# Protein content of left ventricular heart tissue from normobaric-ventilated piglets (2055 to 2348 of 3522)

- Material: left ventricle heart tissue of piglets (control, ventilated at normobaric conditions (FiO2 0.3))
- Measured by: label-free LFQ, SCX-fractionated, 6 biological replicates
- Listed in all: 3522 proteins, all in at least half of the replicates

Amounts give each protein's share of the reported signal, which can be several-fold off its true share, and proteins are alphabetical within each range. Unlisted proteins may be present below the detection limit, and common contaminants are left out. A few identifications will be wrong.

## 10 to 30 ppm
- A0A286ZNH2 Glutathione S-transferase (EC 2.5.1.18)
- A0A286ZV33 deleted
- A0A286ZXK7 deleted
- A0A286ZY44 deleted
- A0A287A2J4 Ubiquitin-like protein 4A
- A0A287A3M2 deleted
- A0A287AMU3 Myosin-10
- A0A287AXC0 deleted
- A0A287B160 deleted
- A0A287B1V5 deleted
- A0A287B2V8 deleted
- A0A287BFK4 deleted
- A0A287BK32 deleted
- A0A287BNE9 deleted
- A0A287BS93 Catenin alpha-2 isoform 1 (Catenin alpha-2 isoform X1)
- A0A480V9A7 Protein SEC13 homolog (Protein SEC13 homolog isoform X1)
- A0A5G2QJE8 deleted
- A0A5G2R1X6 deleted
- ABCB7 ATP binding cassette subfamily B member 7
- ABCB8 ATP binding cassette subfamily B member 8
- ABHD16A Abhydrolase domain containing 16A, phospholipase
- ABHD6 Abhydrolase domain containing 6, acylglycerol lipase
- ACBD3 Acyl-CoA binding domain containing 3
- ACTR1B Actin related protein 1B
- ADCY6 Adenylate cyclase type 6 (EC 4.6.1.1)
- ADO 2-aminoethanethiol (Cysteamine) dioxygenase (2-aminoethanethiol dioxygenase)
- AGFG1 Arf-GAP domain and FG repeat-containing protein 1 isoform 2 (ArfGAP with FG repeats 1)
- AKAP1 A-kinase anchoring protein 1
- ANK1 Ankyrin 1
- ANKFY1 Ankyrin repeat and FYVE domain containing 1
- AP3B1 AP-3 complex subunit beta
- ARIH1 RBR-type E3 ubiquitin transferase (EC 2.3.2.31)
- ARIH2 RBR-type E3 ubiquitin transferase (EC 2.3.2.31)
- ARL2 ADP-ribosylation factor-like protein 2
- ARL3 ADP-ribosylation factor-like protein 3
- ARMC1 Armadillo repeat-containing protein 1
- ARMC10 Armadillo repeat containing 10
- ARPC5L Actin-related protein 2/3 complex subunit 5
- ARSA Arylsulfatase A
- ATE1 Arginyl-tRNA--protein transferase 1 (Arginyltransferase 1) (R-transferase 1) (EC 2.3.2.8) (Arginine-tRNA--protein transferase 1)
- ATL2 Atlastin GTPase 2
- ATP6V1B2 Vacuolar proton pump subunit B (V-ATPase subunit B) (Vacuolar proton pump subunit B)
- AZU1 Azurocidin
- BCAP29 B-cell receptor-associated protein (BCR-associated protein)
- BCLAF1 BCL2 associated transcription factor 1
- BLVRA Biliverdin reductase A (BVR A) (EC 1.3.1.24)
- BPGM Phosphoglycerate mutase (EC 5.4.2.11) (EC 5.4.2.4)
- BROX BRO1 domain-containing protein BROX (BRO1 domain- and CAAX motif-containing protein)
- BZW1 Basic leucine zipper and W2 domain-containing protein 1 (Basic leucine zipper and W2 domains 1)
- C4H8orf82 Chromosome 4 C8orf82 homolog (UPF0598 protein C8orf82)
- CAPRIN1 Caprin-1 isoform 1 (Cell cycle associated protein 1)
- CARS1 cysteine--tRNA ligase (EC 6.1.1.16) (Cysteinyl-tRNA synthetase)
- CARS2 cysteine--tRNA ligase (EC 6.1.1.16) (Cysteinyl-tRNA synthetase)
- CCDC124 Coiled-coil domain containing 124
- CCDC22 Coiled-coil domain-containing protein 22
- CCDC51 Coiled-coil domain containing 51 (Coiled-coil domain-containing protein 51 isoform 1)
- CCDC93 Coiled-coil domain-containing protein 93
- CCNY Cyclin Y
- CD9 CD9 antigen
- CDS2 Phosphatidate cytidylyltransferase (EC 2.7.7.41)
- CEND1 Cell cycle exit and neuronal differentiation protein 1
- CHTOP Chromatin target of PRMT1
- CLASP1 Cytoplasmic linker associated protein 1
- CLCC1 Chloride channel CLIC-like protein 1
- CMYA5 Cardiomyopathy associated 5
- CNN1 Calponin-1
- CNN3 Calponin
- CNPY3 Protein canopy homolog 3
- CNRIP1 CB1 cannabinoid receptor-interacting protein 1
- COPE Coatomer subunit epsilon (Epsilon-coat protein)
- CSDE1 Cold shock domain containing E1
- CSNK2A2 Casein kinase 2 alpha 2 (Casein kinase 2, alpha prime polypeptide)
- CSNK2B Casein kinase II subunit beta
- CXHXorf38 Chromosome X CXorf38 homolog
- CYRIA CYFIP related Rac1 interactor A (Protein FAM49A isoform X1)
- D2HGDH D-2-hydroxyglutarate dehydrogenase
- DAB2 DAB adaptor protein 2
- DCAF8 DDB1 and CUL4 associated factor 8
- DDX19A DEAD-box helicase 19A
- DDX5 RNA helicase (EC 3.6.4.13)
- DHFR Dihydrofolate reductase
- DHODH Dihydroorotate dehydrogenase (quinone), mitochondrial (DHOdehase) (EC 1.3.5.2)
- DHRS7B Dehydrogenase/reductase 7B (Dehydrogenase/reductase SDR family member 7B isoform 2) (Dehydrogenase/reductase SDR family member 7B isoform X2)
- DHX16 Pre-mRNA-splicing factor ATP-dependent RNA helicase DHX16
- DKC1 Dyskerin pseudouridine synthase 1
- DNAJA1 DnaJ heat shock protein family (Hsp40) member A1 (DnaJ homolog subfamily A member 1 isoform 1)
- DPP3 Dipeptidyl peptidase 3 (EC 3.4.14.4) (Dipeptidyl aminopeptidase III) (Dipeptidyl peptidase III)
- DUSP23 Dual specificity phosphatase 23 (Dual specificity protein phosphatase 23)
- EEF1E1 Eukaryotic translation elongation factor 1 epsilon 1 (Eukaryotic translation elongation factor 1 epsilon-1 isoform 1)
- EIF2A Eukaryotic translation initiation factor 2A (eIF-2A)
- EIF2B2 Eukaryotic translation initiation factor 2B subunit beta
- EIF3E Eukaryotic translation initiation factor 3 subunit E (eIF3e) (Eukaryotic translation initiation factor 3 subunit 6) (eIF-3 p48)
- EIF3G Eukaryotic translation initiation factor 3 subunit G
- EIF3M Eukaryotic translation initiation factor 3 subunit M (eIF3m)
- EIF4E Eukaryotic translation initiation factor 4E
- EMC7 ER membrane protein complex subunit 7
- ERLIN2 Erlin (SPFH domain-containing protein) (Endoplasmic reticulum lipid raft-associated protein) (Stomatin-prohibitin-flotillin-HflC/K domain-containing protein)
- ESAM Endothelial cell adhesion molecule
- F13A1 Coagulation factor XIII A chain (Coagulation factor XIII, A1 polypeptide)
- F1RWA1 deleted
- F1S197 deleted
- F1S5Y5 deleted
- F1SAJ9 deleted
- F1SF13 Cordon-bleu ubiquitin-like domain-containing protein
- FAM114A2 Family with sequence similarity 114 member A2
- FAM151B Family with sequence similarity 151 member B
- FAM185A Family with sequence similarity 185 member A
- FAM210B Family with sequence similarity 210 member B (Protein FAM210B, mitochondrial)
- FBLN2 Fibulin 2
- FBP1 Fructose-1,6-bisphosphatase 1
- FBXO7 F-box protein 7
- FDXR NADPH:adrenodoxin oxidoreductase, mitochondrial (EC 1.18.1.6)
- FHIT Fragile histidine triad diadenosine triphosphatase
- FLNB Filamin B
- FSD2 Fibronectin type III and SPRY domain containing 2
- FUCA1 Alpha-L-fucosidase (EC 3.2.1.51)
- FZD6 Frizzled class receptor 6
- G3BP1 G3BP stress granule assembly factor 1
- GCAT Glycine C-acetyltransferase
- GCN1 GCN1 activator of EIF2AK4
- GFPT1 glutamine--fructose-6-phosphate transaminase (isomerizing) (EC 2.6.1.16)
- GIMAP4 GTPase IMAP family member 4 (GTPase, IMAP family member 4)
- GK glycerol kinase (EC 2.7.1.30)
- GLS glutaminase (EC 3.5.1.2)
- GLUL Glutamine synthetase
- GMPPB Mannose-1-phosphate guanylyltransferase catalytic subunit beta
- GNAI3 G protein subunit alpha i3 (GBAK) (Guanine nucleotide-binding protein G(K) subunit alpha)
- GNAO1 G protein subunit alpha o1 (Guanine nucleotide-binding protein G(O) subunit alpha isoform b)
- GOLGA1 Golgin A1
- GRSF1 G-rich RNA sequence binding factor 1
- GSK3A [tau protein] kinase (EC 2.7.11.26)
- HDHD3 Haloacid dehalogenase-like hydrolase domain-containing protein 3
- HECTD1 E3 ubiquitin-protein ligase (EC 2.3.2.26)
- HERC4 HECT and RLD domain containing E3 ubiquitin protein ligase 4
- HMBS hydroxymethylbilane synthase (EC 2.5.1.61) (Hydroxymethylbilane synthase)
- HNRNPUL2 Heteroous nuclear ribonucleoprotein U like 2
- HOOK3 Hook microtubule tethering protein 3
- HSBP1 Heat shock factor binding protein 1
- HSPH1 Heat shock protein 105 kDa (Heat shock 110 kDa protein)
- I3L7H3 deleted
- I3LBD0 deleted
- I3LGC2 deleted
- I3LJS5 deleted
- IFIT3 Interferon induced protein with tetratricopeptide repeats 3
- IRF3 Interferon regulatory factor 3
- ITGB2 Integrin beta-2
- ITIH5 Inter-alpha-trypsin inhibitor heavy chain 5
- ITPA Inosine triphosphate pyrophosphatase
- LACTB2 Endoribonuclease LACTB2 (Beta-lactamase-like protein 2)
- LAMTOR2 Late endosomal/lysosomal adaptor, MAPK and MTOR activator 2 (Ragulator complex protein LAMTOR2) (Ragulator complex protein LAMTOR2 isoform 1)
- LMCD1 LIM and cysteine-rich domains protein 1
- LOC100153094 glutathione transferase (EC 2.5.1.18)
- LOC100157017 Glyoxylate reductase/hydroxypyruvate reductase
- LOC100519675 Large ribosomal subunit protein eL33 (60S ribosomal protein L35a)
- LRRFIP1 Leucine-rich repeat flightless-interacting protein 1
- LSM2 U6 snRNA-associated Sm-like protein LSm2
- LSM5 U6 snRNA-associated Sm-like protein LSm5
- LSM7 LSM7 homolog, U6 small nuclear RNA and mRNA degradation associated
- M6PR Cation-dependent mannose-6-phosphate receptor isoform 1 (Mannose-6-phosphate receptor, cation dependent)
- MAP1B Microtubule associated protein 1B
- MAP1LC3B Microtubule associated protein 1 light chain 3 beta
- MAP2K3 Mitogen-activated protein kinase kinase 3
- MAP2K4 Mitogen-activated protein kinase kinase 4
- MAPRE3 Microtubule-associated protein RP/EB family member 3
- MARS1 Methionine--tRNA ligase, cytoplasmic (EC 6.1.1.10) (Methionyl-tRNA synthetase)
- MFF Mitochondrial fission factor
- MIA2 Uncharacterized protein
- MIPEP Mitochondrial intermediate peptidase
- MMRN2 Multimerin 2
- MRPL10 Large ribosomal subunit protein uL10m (39S ribosomal protein L10, mitochondrial)
- MRPL13 Mitochondrial ribosomal protein L13
- MRPL24 Large ribosomal subunit protein uL24m (39S ribosomal protein L24, mitochondrial)
- MRPL27 Mitochondrial ribosomal protein L27
- MRPL38 39S ribosomal protein L38, mitochondrial (Mitochondrial ribosomal protein L38)
- MRPL47 Large ribosomal subunit protein uL29m
- MRPS18B Small ribosomal subunit protein mS40
- MRPS22 Mitochondrial ribosomal protein S22
- MRPS28 28S ribosomal protein S28, mitochondrial (Mitochondrial ribosomal protein S28) (Mitoribosomal protein ms28, mrps28)
- MTDH Metadherin
- MTFR1L Mitochondrial fission regulator
- MXRA7 Matrix remodeling associated 7
- NARS1 asparagine--tRNA ligase (EC 6.1.1.22)
- NBEA Neurobeachin
- NDUFAF6 NADH:ubiquinone oxidoreductase complex assembly factor 6
- NMNAT3 Nicotinamide-nucleotide adenylyltransferase (EC 2.7.7.1) (EC 2.7.7.18)
- NPLOC4 NPL4 homolog, ubiquitin recognition factor
- NPTN Neuroplastin
- NRBP1 Nuclear receptor binding protein 1
- NRP1 Neuropilin
- NSDHL NAD(P) dependent steroid dehydrogenase-like (Sterol-4-alpha-carboxylate 3-dehydrogenase, decarboxylating isoform X1)
- NT5C3A 5'-nucleotidase (EC 3.1.3.5)
- NUDCD2 NudC domain containing 2
- NUDT21 Cleavage and polyadenylation specificity factor subunit 5
- OBSL1 Obscurin like cytoskeletal adaptor 1 (Obscurin-like protein 1 isoform X2)
- OTUD1 ubiquitinyl hydrolase 1 (EC 3.4.19.12)
- P3H1 procollagen-proline 3-dioxygenase (EC 1.14.11.7)
- P4HA1 Prolyl 4-hydroxylase subunit alpha 1
- PAFAH1B2 Platelet activating factor acetylhydrolase 1b catalytic subunit 2
- PALLD Palladin, cytoskeletal associated protein
- PCYT2 ethanolamine-phosphate cytidylyltransferase (EC 2.7.7.14) (CTP:phosphoethanolamine cytidylyltransferase)
- PDCD10 Programmed cell death 10
- PDE12 2',5'-phosphodiesterase 12 isoform 1 (Phosphodiesterase 12)
- PEX14 Peroxisomal membrane protein PEX14 (Peroxin-14)
- PIP5K1B Phosphatidylinositol-4-phosphate 5-kinase type 1 beta
- PLEKHA2 Pleckstrin homology domain containing A2
- PLEKHO2 Pleckstrin homology domain containing O2
- PMM2 Phosphomannomutase (EC 5.4.2.8)
- PPM1A protein-serine/threonine phosphatase (EC 3.1.3.16)
- PPP1CC Serine/threonine-protein phosphatase (EC 3.1.3.16)
- PPP1R13B Protein phosphatase 1 regulatory subunit 13B
- PPP1R14B Protein phosphatase 1 regulatory subunit 14B
- PPP2R5D Serine/threonine-protein phosphatase 2A 56 kDa regulatory subunit
- PRKAB2 5'-AMP-activated protein kinase subunit beta-2 (Protein kinase AMP-activated non-catalytic subunit beta 2)
- PRXL2B Prostamide/prostaglandin F synthase
- PSMB8 Proteasome subunit beta type-8
- PSMD2 26S proteasome non-ATPase regulatory subunit 2
- PTCD3 Small ribosomal subunit protein mS39
- PUF60 Poly(U)-binding-splicing factor PUF60 (60 kDa poly(U)-binding-splicing factor)
- PUS1 Pseudouridine synthase 1
- PXDN Peroxidasin
- Q29550 Liver carboxylesterase
- QNG1 Queuosine 5'-phosphate N-glycosylase/hydrolase (EC 3.2.2.-) (Queuosine-nucleotide N-glycosylase/hydrolase)
- QSOX1 Sulfhydryl oxidase (EC 1.8.3.2)
- RAB14 Ras-related protein Rab-14
- RALY RALY heteroous nuclear ribonucleoprotein
- RANBP3 RAN binding protein 3 (Ran-binding protein 3 isoform RANBP3-d)
- RBBP7 RB binding protein 7, chromatin remodeling factor
- RCN3 Reticulocalbin 3
- RHOB RHOB (Ras homolog family member B) (Rho-related GTP-binding protein RhoB)
- ROCK1 Rho-associated protein kinase (EC 2.7.11.1)
- ROMO1 Reactive oxygen species modulator 1
- RPL32 Large ribosomal subunit protein eL32
- RPS27L 40S ribosomal protein S27
- S100A6 Protein S100-A6
- SAE1 SUMO1 activating enzyme subunit 1
- SART3 Spliceosome associated factor 3, U4/U6 recycling protein
- SAT2 Thialysine N-epsilon-acetyltransferase
- SBDS Ribosome maturation protein SBDS
- SBK2 SH3 domain binding kinase family member 2
- SCPEP1 Carboxypeptidase (EC 3.4.16.-)
- SEC23A Protein transport protein SEC23
- SEC24C SEC24 homolog C, COPII coat complex component
- SELENOI Selenoprotein I
- SEPHS1_tv1 selenide, water dikinase (EC 2.7.9.3)
- SF3B4 Splicing factor 3b subunit 4
- SH3BGRL SH3 domain-binding glutamic acid-rich-like protein
- SLC25A1 Solute carrier family 25 member 1
- SLIRP SRA stem-loop interacting RNA binding protein
- SLK non-specific serine/threonine protein kinase (EC 2.7.11.1)
- SNRNP200 U5 small nuclear ribonucleoprotein 200 kDa helicase
- SNRPB Small nuclear ribonucleoprotein-associated protein
- SNRPF Sm protein F
- SNU13 Ribonucloprotein
- SNX6 Sorting nexin 6
- SNX9 Sorting nexin
- SPG7 Paraplegin (Paraplegin isoform 1) (SPG7 matrix AAA peptidase subunit, paraplegin)
- SQOR Sulfide quinone oxidoreductase (Sulfide:quinone oxidoreductase, mitochondrial)
- SRP14 Signal recognition particle 14 kDa protein (SRP14)
- SRP68 Signal recognition particle subunit SRP68
- SRRT Arsenite-resistance protein 2
- SSR4 Translocon-associated protein subunit delta (Signal sequence receptor subunit delta)
- STAM Signal transducing adaptor molecule
- STAT3 Signal transducer and activator of transcription 3
- STAU1 Staufen double-stranded RNA binding protein 1
- STK24 Serine/threonine kinase 24
- STK26 Serine/threonine kinase 26
- STX4 Syntaxin 4 (Syntaxin-4 isoform 3)
- STX7 Syntaxin 7
- SYNE2 Spectrin repeat containing nuclear envelope protein 2
- TAMM41 Phosphatidate cytidylyltransferase, mitochondrial
- TAP2 ABC-type antigen peptide transporter (EC 7.4.2.14)
- TGFB1I1 Transforming growth factor beta-1-induced transcript 1 protein
- THRAP3 Thyroid hormone receptor associated protein 3
- TIMM10B Mitochondrial import inner membrane translocase subunit
- TMX4 Thioredoxin related transmembrane protein 4
- TOP2B DNA topoisomerase 2 (EC 5.6.2.2)
- TOR1AIP2 Torsin 1A interacting protein 2
- TPRKB TP53RK binding protein
- TRAPPC6B Trafficking protein particle complex subunit 6B
- TRIM63 RING-type E3 ubiquitin transferase (EC 2.3.2.27)
- TSTD1 Thiosulfate sulfurtransferase like domain containing 1
- TTC38 Tetratricopeptide repeat protein 38
- TTI2 TELO2 interacting protein 2
- UAP1L1 UDP-N-acetylglucosamine pyrophosphorylase 1 like 1 (UDP-N-acetylhexosamine pyrophosphorylase-like protein 1)
- UBE2L6 Ubiquitin conjugating enzyme E2 L6 (Ubiquitin-conjugating enzyme E2L 6)
- UBE2O Ubiquitin conjugating enzyme E2 O
- UFC1 Ubiquitin-fold modifier-conjugating enzyme 1
- UPRT Uracil phosphoribosyltransferase homolog
- USP15 Ubiquitin carboxyl-terminal hydrolase (EC 3.4.19.12)
- VPS26A VPS26, retromer complex component A
- VWF von Willebrand factor
- YARS1 Tyrosine--tRNA ligase (EC 6.1.1.1) (Tyrosyl-tRNA synthetase)
- ZBTB8OS Protein archease
- ZMPSTE24 CAAX prenyl protease (EC 3.4.24.84)